== Astrocyte-TurboID biotinylated proteins versus tdTomato control pull-downs in mouse cortex after PBS injection ==

Adult mice received an AAV that expresses the promiscuous biotin ligase TurboID from an astrocyte-specific GFAP promoter fragment, or a control AAV expressing tdTomato, plus biotin injections and a PBS injection within the day before harvest. Biotinylated proteins were captured from cortex homogenate on streptavidin beads. Proteins that are naturally biotinylated or stick to the beads appear in both pull-downs, so enrichment over the control marks proteins labelled inside astrocytes.

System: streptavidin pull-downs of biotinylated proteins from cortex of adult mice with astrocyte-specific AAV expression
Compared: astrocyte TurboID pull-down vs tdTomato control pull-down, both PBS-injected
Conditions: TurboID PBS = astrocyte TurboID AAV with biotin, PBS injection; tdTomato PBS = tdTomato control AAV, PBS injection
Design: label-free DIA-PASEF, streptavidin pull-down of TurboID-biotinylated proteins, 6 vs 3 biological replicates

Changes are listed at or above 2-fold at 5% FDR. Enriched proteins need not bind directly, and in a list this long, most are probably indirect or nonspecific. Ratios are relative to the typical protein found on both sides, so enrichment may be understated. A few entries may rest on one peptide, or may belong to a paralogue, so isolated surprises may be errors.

Of 4287 proteins compared, 389 were enriched.

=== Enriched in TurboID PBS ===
Myo6: 32-fold, 6/6 agree; Q8C3W1 (Uncharacterized protein C1orf198 homolog): 25-fold, 6/6 agree; Nhsl1: 19-fold, 6/6 agree; Tsc22d4: 18-fold, 6/6 agree; Cdc42ep4: 16-fold, 6/6 agree; Agfg1: 15-fold, 6/6 agree; Map4: 14-fold, 6/6 agree; Limch1: 14-fold, 6/6 agree; Tjp1: 12-fold, 6/6 agree; Pdlim4: 12-fold, 6/6 agree; Cr1l: 12-fold, 6/6 agree; Ppp1r2: 12-fold, 6/6 agree; Washc2: 12-fold, 6/6 agree; Lmcd1: 11-fold, 6/6 agree; Tjp2: 11-fold, 6/6 agree.
Igbp1: 11-fold, 6/6 agree; Stim1: 11-fold, 6/6 agree; Mtss2: 10-fold, 6/6 agree; Bcar3: 10-fold, 6/6 agree; Acbd5: 10-fold, 6/6 agree; Snap23: 9.9-fold, 6/6 agree; Clmn: 9.8-fold, 6/6 agree; Q6PIU9 (Uncharacterized protein FLJ45252 homolog): 9.7-fold, 6/6 agree; Efhd2: 9.6-fold, 6/6 agree; Txn: 9.3-fold, 6/6 agree; Amer2: 9-fold, 6/6 agree; Plin3: 9-fold, 6/6 agree; Eps15: 8.9-fold, 6/6 agree; Heph: 8.5-fold, 6/6 agree; Dag1: 8.4-fold, 6/6 agree.
Egfr: 8-fold, 6/6 agree; Cnn3: 8-fold, 6/6 agree; Clint1: 8-fold, 6/6 agree; Gfap: 7.9-fold, 6/6 agree; Necap2: 7.7-fold, 6/6 agree; Tgoln1: 7.2-fold, 6/6 agree; Amot: 7.2-fold, 6/6 agree; Synrg: 7.2-fold, 6/6 agree; Pdlim5: 7.1-fold, 6/6 agree; Slc39a12: 7-fold, 6/6 agree; Nudt9: 6.9-fold, 6/6 agree; Lypla2: 6.9-fold, 6/6 agree; Birc6: 6.9-fold, 6/6 agree; Eif4b: 6.8-fold, 6/6 agree; Lzic: 6.8-fold, 6/6 agree.
Ppp1r3g: 6.7-fold, 6/6 agree; Nebl: 6.7-fold, 6/6 agree; Ctnnd2: 6.7-fold, 6/6 agree; Pea15: 6.7-fold, 6/6 agree; Cct8: 6.6-fold, 6/6 agree; Snta1: 6.6-fold, 6/6 agree; Arl15: 6.6-fold, 6/6 agree; Eps15l1: 6.6-fold, 6/6 agree; Tbc1d10a: 6.4-fold, 6/6 agree; Arhgap12: 6.3-fold, 6/6 agree; Dlgap1: 6.3-fold, 6/6 agree; Dtna: 6.3-fold, 6/6 agree; Crip2: 6.1-fold, 6/6 agree; Sorbs1: 6.1-fold, 6/6 agree; Coro7: 6.1-fold, 6/6 agree.
Ist1: 6-fold, 6/6 agree; Hs1bp3: 5.9-fold, 6/6 agree; Swap70: 5.9-fold, 6/6 agree; Ubap2l: 5.9-fold, 6/6 agree; Edc3: 5.8-fold, 6/6 agree; Chmp4b: 5.8-fold, 6/6 agree; Eef1d: 5.7-fold, 6/6 agree; Cadm4: 5.6-fold, 6/6 agree; Dock1: 5.6-fold, 6/6 agree; Pkn1: 5.5-fold, 6/6 agree; Tp53bp2: 5.5-fold, 6/6 agree; Nudcd2: 5.5-fold, 6/6 agree; Wwc1: 5.5-fold, 6/6 agree; Nectin3: 5.5-fold, 6/6 agree; Epn2: 5.5-fold, 6/6 agree.
Rint1: 5.4-fold, 6/6 agree; Mtdh: 5.4-fold, 6/6 agree; Lamtor1: 5.4-fold, 6/6 agree; Fmn2: 5.4-fold, 6/6 agree; Nkain4: 5.3-fold, 6/6 agree; Begain: 5.3-fold, 6/6 agree; Comt: 5.3-fold, 6/6 agree; Tpd52l2: 5.3-fold, 6/6 agree; Eif4g2: 5.3-fold, 6/6 agree; Sash1: 5.3-fold, 6/6 agree; Nherf1: 5.2-fold, 6/6 agree; Snap29: 5.2-fold, 6/6 agree; Tns3: 5.2-fold, 6/6 agree; Ezr: 5.1-fold, 6/6 agree; Anks1a: 4.9-fold, 6/6 agree.
Cttn: 4.9-fold, 6/6 agree; Shisa9: 4.9-fold, 6/6 agree; Tbcel: 4.9-fold, 6/6 agree; Nck1: 4.9-fold, 6/6 agree; Appl2: 4.8-fold, 6/6 agree; Epb41l2: 4.8-fold, 6/6 agree; Nufip2: 4.7-fold, 6/6 agree; Dctn4: 4.7-fold, 6/6 agree; Ndrg2: 4.6-fold, 6/6 agree; Mertk: 4.6-fold, 6/6 agree; As3mt: 4.5-fold, 6/6 agree; Snx3: 4.5-fold, 6/6 agree; Ppp6r1: 4.5-fold, 6/6 agree; Cog1: 4.4-fold, 6/6 agree; Map6: 4.3-fold, 6/6 agree.
Shank2: 4.3-fold, 6/6 agree; Ephx2: 4.2-fold, 6/6 agree; Ktn1: 4.2-fold, 6/6 agree; Enah: 4.2-fold, 6/6 agree; Shroom2: 4.2-fold, 6/6 agree; Syap1: 4.1-fold, 6/6 agree; Upf1: 4.1-fold, 6/6 agree; Sirpa: 4.1-fold, 6/6 agree; Eif5: 4-fold, 6/6 agree; Pdap1: 4-fold, 6/6 agree; Cldn10: 4-fold, 6/6 agree; Itgb8: 4-fold, 6/6 agree; Arhgap21: 3.9-fold, 6/6 agree; Cdkn1b: 3.9-fold, 6/6 agree; Clasp2: 3.9-fold, 6/6 agree.
Ptpn12: 3.9-fold, 6/6 agree; Glo1: 3.8-fold, 6/6 agree; Trappc12: 3.8-fold, 6/6 agree; Farp2: 3.8-fold, 6/6 agree; Ncam1: 3.8-fold, 6/6 agree; Fermt2: 3.7-fold, 6/6 agree; Neo1: 3.7-fold, 6/6 agree; Cdc37l1: 3.7-fold, 6/6 agree; Erbin: 3.7-fold, 6/6 agree; Prrc2a: 3.7-fold, 6/6 agree; Lrrc4b: 3.6-fold, 6/6 agree; Aatk: 3.6-fold, 6/6 agree; Rftn2: 3.6-fold, 6/6 agree; S100a13: 3.5-fold, 6/6 agree; Vwa5a: 3.5-fold, 6/6 agree.
Ppp1r1b: 3.5-fold, 6/6 agree; Zyg11b: 3.4-fold, 6/6 agree; Slc4a4: 3.4-fold, 6/6 agree; Slc1a2: 3.4-fold, 6/6 agree; Serbp1: 3.4-fold, 6/6 agree; Phka1: 3.4-fold, 6/6 agree; Chmp2b: 3.3-fold, 6/6 agree; Flrt1: 3.3-fold, 6/6 agree; Hepacam: 3.3-fold, 6/6 agree; Pak2: 3.3-fold, 6/6 agree; Jam3: 3.3-fold, 6/6 agree; Papss2: 3.3-fold, 6/6 agree; Borcs5: 3.3-fold, 6/6 agree; Tmod2: 3.3-fold, 6/6 agree; Usp53: 3.3-fold, 6/6 agree.
Dmd: 3.3-fold, 6/6 agree; Mtmr6: 3.2-fold, 6/6 agree; Csrp1: 3.2-fold, 6/6 agree; Llgl1: 3.2-fold, 6/6 agree; Magi1: 3.2-fold, 6/6 agree; Abi1: 3.1-fold, 6/6 agree; Fam171b: 3.1-fold, 6/6 agree; Ncoa7: 3.1-fold, 6/6 agree; Mios: 3.1-fold, 6/6 agree; Wasl: 3.1-fold, 6/6 agree; Slc38a3: 3.1-fold, 6/6 agree; Sncb: 3.1-fold, 6/6 agree; Araf: 3.1-fold, 6/6 agree; Hcls1: 3.1-fold, 4/4 agree; Map2: 3.1-fold, 6/6 agree.
Elfn1: 3-fold, 6/6 agree; Zyx: 3-fold, 6/6 agree; Cyb5a: 3-fold, 6/6 agree; Scrib: 3-fold, 6/6 agree; Atxn2l: 3-fold, 6/6 agree; Acot1: 3-fold, 6/6 agree; Picalm: 3-fold, 6/6 agree; Yes1: 3-fold, 6/6 agree; Sec22b: 3-fold, 6/6 agree; Inppl1: 3-fold, 6/6 agree; Ahcyl1: 2.9-fold, 6/6 agree; Oscp1: 2.9-fold, 6/6 agree; Magi3: 2.9-fold, 6/6 agree; Txnl1: 2.9-fold, 6/6 agree; Lpcat1: 2.9-fold, 6/6 agree.
Snx1: 2.9-fold, 6/6 agree; Ctnnd1: 2.8-fold, 6/6 agree; Ampd3: 2.8-fold, 6/6 agree; Aqp4: 2.8-fold, 6/6 agree; Arpin: 2.8-fold, 6/6 agree; Cenpe: 2.8-fold, 6/6 agree; Caskin1: 2.8-fold, 6/6 agree; Ttc1: 2.8-fold, 6/6 agree; Ppp6r3: 2.8-fold, 6/6 agree; Glmn: 2.8-fold, 6/6 agree; Echdc1: 2.8-fold, 6/6 agree; Mapt: 2.8-fold, 6/6 agree; Bcar1: 2.8-fold, 6/6 agree; Farp1: 2.8-fold, 6/6 agree; Fam13c: 2.8-fold, 6/6 agree.
Ppp2r5a: 2.8-fold, 6/6 agree; Pdxdc1: 2.7-fold, 6/6 agree; Tmem167a: 2.7-fold, 6/6 agree; Tnks1bp1: 2.7-fold, 6/6 agree; Phactr4: 2.7-fold, 6/6 agree; Rnf214: 2.7-fold, 6/6 agree; Tacc1: 2.7-fold, 6/6 agree; Tcp11l1: 2.7-fold, 6/6 agree; Ston2: 2.7-fold, 6/6 agree; Reps1: 2.7-fold, 6/6 agree; Plin4: 2.7-fold, 6/6 agree; Eif3g: 2.7-fold, 6/6 agree; Slc25a46: 2.7-fold, 6/6 agree; Rasa3: 2.7-fold, 6/6 agree; Kpna3: 2.6-fold, 6/6 agree.
Wnk2: 2.6-fold, 6/6 agree; Ccdc88a: 2.6-fold, 6/6 agree; Mtfr1l: 2.6-fold, 6/6 agree; Carmil1: 2.6-fold, 6/6 agree; Apbb1: 2.6-fold, 6/6 agree; Nup214: 2.6-fold, 6/6 agree; Pals2: 2.6-fold, 6/6 agree; Vcpip1: 2.5-fold, 6/6 agree; Cobll1: 2.5-fold, 6/6 agree; Wipf2: 2.5-fold, 6/6 agree; Lpp: 2.5-fold, 6/6 agree; Clcc1: 2.5-fold, 6/6 agree; Plekha6: 2.5-fold, 6/6 agree; Ubap1: 2.5-fold, 6/6 agree; Casp3: 2.5-fold, 6/6 agree.
Gprin3: 2.5-fold, 6/6 agree; Fam114a2: 2.5-fold, 6/6 agree; Wwc2: 2.5-fold, 6/6 agree; Nfat5: 2.5-fold, 6/6 agree; Dab1: 2.5-fold, 6/6 agree; Dagla: 2.5-fold, 6/6 agree; Jam2: 2.5-fold, 6/6 agree; Qars1: 2.5-fold, 6/6 agree; Arhgap32: 2.4-fold, 6/6 agree; Smap1: 2.4-fold, 6/6 agree; Scyl1: 2.4-fold, 6/6 agree; Ctnna1: 2.4-fold, 6/6 agree; Timm44: 2.4-fold, 6/6 agree; Itgb6: 2.4-fold, 5/5 agree; Golga2: 2.4-fold, 5/5 agree.
Rtn4: 2.4-fold, 6/6 agree; Stx7: 2.4-fold, 6/6 agree; Specc1: 2.4-fold, 6/6 agree; Trim9: 2.4-fold, 6/6 agree; Spart: 2.4-fold, 6/6 agree; Ppp1r12c: 2.4-fold, 6/6 agree; Elmo2: 2.4-fold, 6/6 agree; Ildr2: 2.4-fold, 6/6 agree; Cspg5: 2.4-fold, 6/6 agree; Nudt5: 2.3-fold, 6/6 agree; Tbc1d5: 2.3-fold, 6/6 agree; Stambp: 2.3-fold, 6/6 agree; G6pdx: 2.3-fold, 6/6 agree; Rabgap1l: 2.3-fold, 6/6 agree; Snx2: 2.3-fold, 6/6 agree.
Prune1: 2.3-fold, 6/6 agree; Slc30a1: 2.3-fold, 6/6 agree; Map1a: 2.3-fold, 6/6 agree; Scyl2: 2.3-fold, 6/6 agree; Glul: 2.3-fold, 6/6 agree; Fhl1: 2.3-fold, 6/6 agree; Slc13a5: 2.3-fold, 6/6 agree; Rbsn: 2.3-fold, 6/6 agree; Slc6a9: 2.3-fold, 6/6 agree; Prex2: 2.3-fold, 6/6 agree; Nudc: 2.3-fold, 6/6 agree; Sh3pxd2b: 2.3-fold, 6/6 agree; Lurap1: 2.3-fold, 6/6 agree; Pcdhga4: 2.3-fold, 6/6 agree; Sorbs3: 2.3-fold, 6/6 agree.
Vipas39: 2.3-fold, 6/6 agree; Usp54: 2.3-fold, 6/6 agree; Epn1: 2.3-fold, 6/6 agree; Eif4g3: 2.2-fold, 6/6 agree; Arhgap31: 2.2-fold, 6/6 agree; Mindy1: 2.2-fold, 6/6 agree; Gprin1: 2.2-fold, 6/6 agree; Palm: 2.2-fold, 6/6 agree; Arl6ip5: 2.2-fold, 6/6 agree; Ppp1r9b: 2.2-fold, 6/6 agree; Agfg2: 2.2-fold, 6/6 agree; Kcnj10: 2.2-fold, 6/6 agree; Shtn1: 2.2-fold, 6/6 agree; Wnk1: 2.2-fold, 6/6 agree; Ndufa3: 2.2-fold, 6/6 agree.
Ampd2: 2.2-fold, 6/6 agree; Gspt1: 2.2-fold, 6/6 agree; Ythdf3: 2.2-fold, 6/6 agree; Atp5mj: 2.2-fold, 6/6 agree; Fkbp15: 2.2-fold, 6/6 agree; Smcr8: 2.2-fold, 6/6 agree; Tab1: 2.2-fold, 6/6 agree; Tomm20: 2.2-fold, 6/6 agree; Rab11fip2: 2.2-fold, 6/6 agree; mt-Nd3: 2.2-fold, 6/6 agree; Spag9: 2.2-fold, 6/6 agree; Klhdc7a: 2.2-fold, 6/6 agree; Fmnl2: 2.1-fold, 6/6 agree; Peak1: 2.1-fold, 6/6 agree; Lasp1: 2.1-fold, 6/6 agree.
Sh3gl1: 2.1-fold, 6/6 agree; Mpdz: 2.1-fold, 6/6 agree; Numb: 2.1-fold, 6/6 agree; Pld2: 2.1-fold, 6/6 agree; Slc6a1: 2.1-fold, 6/6 agree; Ndufaf7: 2.1-fold, 6/6 agree; Ddhd1: 2.1-fold, 6/6 agree; Pdcl: 2.1-fold, 6/6 agree; Ablim1: 2.1-fold, 6/6 agree; Grk6: 2.1-fold, 6/6 agree; Ddx3y: 2.1-fold, 6/6 agree; Asrgl1: 2.1-fold, 6/6 agree; Capn7: 2.1-fold, 6/6 agree; Slc15a2: 2.1-fold, 6/6 agree; Magi2: 2.1-fold, 6/6 agree.
Slc23a2: 2.1-fold, 6/6 agree; Add3: 2.1-fold, 6/6 agree; Map7d1: 2.1-fold, 6/6 agree; Slco1c1: 2.1-fold, 6/6 agree; Wdr24: 2.1-fold, 6/6 agree; Pllp: 2-fold, 6/6 agree; Cacng8: 2-fold, 6/6 agree; Qki: 2-fold, 6/6 agree; Copz1: 2-fold, 6/6 agree; Rimoc1: 2-fold, 6/6 agree; Nap1l4: 2-fold, 6/6 agree; Gmds: 2-fold, 6/6 agree; Praf2: 2-fold, 6/6 agree; Tnpo1: 2-fold, 6/6 agree; Tsc22d1: 2-fold, 6/6 agree.
C2cd4c: 2-fold, 6/6 agree; Rabep1: 2-fold, 6/6 agree; Garem1: 2-fold, 6/6 agree; Golga5: 2-fold, 6/6 agree; Septin4: 2-fold, 6/6 agree; Nat14: 2-fold, 6/6 agree.

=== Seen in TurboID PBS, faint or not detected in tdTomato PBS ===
Pappa: 6/6 replicates; Vps37a: 6/6 replicates; Arap1: 6/6 replicates; Amotl1: 6/6 replicates; Ctdsp2: 6/6 replicates; Plekho2: 6/6 replicates; Trak1: 6/6 replicates; Irf3: 6/6 replicates; Eva1a: 6/6 replicates; Pdcd4: 6/6 replicates; Osmr: 6/6 replicates; Pag1: 6/6 replicates; Frs3: 6/6 replicates; Ubxn2b: 6/6 replicates; Togaram1: 6/6 replicates; Mtrf1: 6/6 replicates; Tdrp: 6/6 replicates; Tdp2: 6/6 replicates; Igsf11: 6/6 replicates; Aven: 6/6 replicates; Commd8: 6/6 replicates.
Megf10: 6/6 replicates; Ccdc183: 6/6 replicates; Trim12a: 6/6 replicates; Crtc1: 6/6 replicates; Depdc7: 6/6 replicates; Igdcc4: 6/6 replicates; Dennd1b: 6/6 replicates; Jpt2: 6/6 replicates; Parg: 6/6 replicates; Parva: 6/6 replicates; Ubap2: 6/6 replicates; Dvl3: 6/6 replicates; Notch1: 6/6 replicates; Pard3b: 6/6 replicates; Dapp1: 6/6 replicates; Ajap1: 6/6 replicates; Tnrc6a: 6/6 replicates; Tcf4: 6/6 replicates; Snupn: 6/6 replicates; Cacul1: 6/6 replicates; Mapk4: 6/6 replicates.
Ccdc85c: 6/6 replicates; Ccdc102a: 6/6 replicates; Tulp3: 6/6 replicates; Tmod3: 6/6 replicates; Rnf135: 6/6 replicates; Terf2: 6/6 replicates; Phactr3: 6/6 replicates; Vangl2: 6/6 replicates; Fgd6: 6/6 replicates; Klc4: 6/6 replicates; Stx2: 6/6 replicates.

Known astrocyte proteins are enriched, including the Cdc42 effector Cdc42ep4 and the glutamate transporter Slc1a2, alongside tight-junction scaffolds Tjp1 and Tjp2 and endocytic or cytoskeletal proteins such as Myo6, Agfg1, Eps15 and Map4. The ligase carries a nuclear export signal, which fits nuclear proteins and histones being less enriched than membrane and cytoplasmic ones. Enrichment reflects labelling by astrocytic TurboID rather than abundance in the tissue.